# Oryctolagus cuniculus RPS15A, Small ribosomal subunit protein uS8 [G1TG89]

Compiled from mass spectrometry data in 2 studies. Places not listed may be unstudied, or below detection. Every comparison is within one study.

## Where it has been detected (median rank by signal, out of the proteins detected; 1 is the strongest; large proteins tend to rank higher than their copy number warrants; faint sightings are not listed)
liver — rank 240 of 1100 (1 study)
liver (Oryctolagus cuniculus with Rabbit haemorrhagic disease virus) — rank 350 of 1200 (1 study)
heart left ventricle — rank 1300 of 4300 (1 study)